**Plasma metabolites in chronically stressed male Sprague-Dawley rats given albiflorin or saline**

Male Sprague-Dawley rats underwent chronic unpredictable mild stress, one random stressor a day for five weeks, a common rodent model of depression-like behaviour. Stressed animals were then dosed daily by gavage for a week with albiflorin (7 mg/kg), a monoterpene glycoside from peony root studied as a candidate antidepressant, or with saline vehicle. Heparinized plasma was extracted with methanol/acetonitrile and measured by targeted HILIC triple-quadrupole LC-MS/MS in positive ion mode.

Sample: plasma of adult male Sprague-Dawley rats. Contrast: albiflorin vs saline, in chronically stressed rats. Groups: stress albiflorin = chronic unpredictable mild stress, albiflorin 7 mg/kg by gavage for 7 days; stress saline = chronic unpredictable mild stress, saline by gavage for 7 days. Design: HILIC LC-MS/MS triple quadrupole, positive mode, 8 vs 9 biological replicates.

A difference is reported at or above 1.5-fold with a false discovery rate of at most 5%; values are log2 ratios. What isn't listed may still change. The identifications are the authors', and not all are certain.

Of 118 compounds tested, 4 were higher and 1 lower in “stress albiflorin” than in “stress saline”.

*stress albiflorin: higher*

| compound | log2 fold change | replicates agreeing |
| --- | --- | --- |
| Cysteine-S-sulfate | +1.5 | 8/8 |
| MG 20:4 | +1.0 | 8/8 |
| Retinal | +0.6 | 8/8 |
| N-Oleoylethanolamine | +0.6 | 8/8 |

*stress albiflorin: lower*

| metabolite | log2 fold change | replicates agreeing |
| --- | --- | --- |
| Riboflavin | -1.3 | 8/8 |

Cysteine-S-sulfate, a sulfite-derived cysteine adduct, rose the most after albiflorin, alongside an arachidonoyl monoacylglycerol, retinal and N-oleoylethanolamine. Riboflavin fell, and since it comes from the diet, intake or absorption may contribute.